MED4 Mediator of RNA polymerase II transcription subunit 4 in Sus scrofa

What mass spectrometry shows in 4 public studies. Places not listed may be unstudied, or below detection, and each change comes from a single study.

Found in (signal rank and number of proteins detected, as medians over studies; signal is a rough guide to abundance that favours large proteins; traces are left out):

granulosa cells	#2400 of 4300 (1 study)
anterior pituitary cells	#3000 of 6400 (1 study)
pancreatic ductal organoids	#4000 of 8300 (1 study)

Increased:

6 months vs 0 months old, small-body Lijiang pigs [longissimus dorsi muscle of small-body Lijiang pigs]: 2× (n=3)